WTM2 – Transcriptional modulator WTM2, Saccharomyces cerevisiae

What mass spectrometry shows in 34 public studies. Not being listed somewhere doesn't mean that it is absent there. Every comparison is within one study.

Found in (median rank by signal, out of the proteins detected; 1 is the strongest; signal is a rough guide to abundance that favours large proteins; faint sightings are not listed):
* cultured cells: no. 2000 of 3600 (29 studies, middle half 1500 to 2300)

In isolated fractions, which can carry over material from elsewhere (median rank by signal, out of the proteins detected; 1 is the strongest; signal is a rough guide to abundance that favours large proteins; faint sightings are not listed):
* cultured cells, nucleus: no. 910 of 3400 (1 study)

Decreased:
* tunicamycin (4 h) vs untreated [wild-type Saccharomyces cerevisiae cells grown in SCD medium]: quantified only in WT untreated (n=4)

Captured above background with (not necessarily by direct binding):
* Tom6 wild-type trap-peptide pull-down vs cysteine-blocked control beads [pull-downs with peptide-coupled SulfoLink beads from cytosolic fractions of Saccharomyces cerevisiae grown on glycerol medium]: quantified only in Tom6 wt peptide (n=3)
* Tom6 Pfa trap-peptide pull-down vs cysteine-blocked control beads [pull-downs with peptide-coupled SulfoLink beads from cytosolic fractions of Saccharomyces cerevisiae grown on glycerol medium]: quantified only in Tom6 Pfa peptide (n=3)

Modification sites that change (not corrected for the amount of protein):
* S421 phosphorylation (Q12206): nocodazole mitotic arrest (90 min) vs early S-phase (30 min) after release from G1 [W303 Saccharomyces cerevisiae cells synchronized in G1 with alpha factor and released]: 1.4-fold lower (n=3)
* T110 phosphorylation (Q12206): 8 days of starvation vs exponential growth, both untreated [Saccharomyces cerevisiae cells grown in SD medium]: quantified only in day 8 untreated (n=3)